Title: Trex1 – exodeoxyribonuclease III, Rattus norvegicus [Q5BK16]

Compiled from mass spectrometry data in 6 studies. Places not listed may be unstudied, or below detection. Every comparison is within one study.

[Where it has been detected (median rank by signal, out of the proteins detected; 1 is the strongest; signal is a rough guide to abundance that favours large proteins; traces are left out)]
• spinal cord | #3300 of 7100 (1 study)
• NR8383 cells | #3500 of 6000 (1 study)
• heart | #4500 of 6700 (1 study)
• INS-1E cells | #5800 of 10000 (1 study)

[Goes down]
• 3 days of differentiation vs undifferentiated myoblasts [membrane-enriched fraction of rat L6 myoblast cell line differentiated into myotubes]: 1.3x (n=3)
• 7-day myotubes vs undifferentiated myoblasts [membrane-enriched fraction of rat L6 myoblast cell line differentiated into myotubes]: 1.5x (n=3)

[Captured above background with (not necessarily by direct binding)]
• AKAP2 immunoprecipitation vs control IgG [anti-AKAP2 immunoprecipitations from primary rat cardiac fibroblasts]: quantified only in AKAP2 IP (n=3)